## glxR – 2-hydroxy-3-oxopropionate reductase, Pseudomonas putida [Q88F01]

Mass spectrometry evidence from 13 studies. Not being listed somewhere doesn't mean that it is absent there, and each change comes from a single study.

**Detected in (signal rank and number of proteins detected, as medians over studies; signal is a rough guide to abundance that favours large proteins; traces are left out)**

• cultured cells | #970 of 2000 (13 studies, middle half 810 to 1000)

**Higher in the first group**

• gacA deletion vs parent strain, in engineered Pseudomonas putida KT2440 strain 2162 cells: 1.7x (n=4)
• 24 h vs 8 h in deepwell plates, in Pseudomonas putida KT2440 engineered strain 2595: 2.6x (n=3)
• 48 h vs 8 h in deepwell plates, in Pseudomonas putida KT2440 engineered strain 2595: 3.3x (n=3)
• 48 h vs 8 h in tubes, in Pseudomonas putida KT2440 engineered strain 2595: 2.3x (n=3)

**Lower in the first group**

• 1 g/L isoprenol vs glucose, in Pseudomonas putida KT2440 wild-type cells carrying plasmid pTE518: 5x (n=2)
• 2 g/L isoprenol vs glucose, in Pseudomonas putida KT2440 wild-type cells carrying plasmid pTE518: 8.4x (n=2)